lmtr-2 Ragulator complex protein LAMTOR2 homolog, Caenorhabditis elegans

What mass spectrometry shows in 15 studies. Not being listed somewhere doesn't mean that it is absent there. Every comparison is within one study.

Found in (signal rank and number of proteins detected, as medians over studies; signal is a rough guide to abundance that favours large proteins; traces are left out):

embryo | rank 900 of 1900 (1 study)
whole organism | rank 1700 of 5200 (2 studies, 1600 to 1700)
dauer larva | rank 1400 of 3100 (1 study)
intestine | rank 1200 of 2100 (1 study)
L4 larva | rank 2000 of 6000 (1 study)
larva | rank 1500 of 3300 (1 study)
whole body | rank 2400 of 5100 (5 studies, 500 to 3500)
gonad | rank 1800 of 2700 (1 study)
whole animal | rank 2700 of 5000 (3 studies, 2500 to 2800)
young adult | rank 3100 of 5400 (1 study)

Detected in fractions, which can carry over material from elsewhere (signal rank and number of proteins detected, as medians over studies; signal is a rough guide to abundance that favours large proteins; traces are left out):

L4 larva, mitochondria | rank 1000 of 5900 (1 study)

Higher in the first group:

day 15 vs day 1 of adulthood, wild type — whole adult C. elegans worms — 2.8-fold (n=4)

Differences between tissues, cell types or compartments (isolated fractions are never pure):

gonad vs intestine, single-worm tissue — Caenorhabditis elegans — 13-fold lower (n=6)
gonad vs intestine, tissue pooled from five worms — Caenorhabditis elegans — 3.5-fold lower (n=4)
gonad vs intestine — Caenorhabditis elegans — 5.3-fold lower (n=3)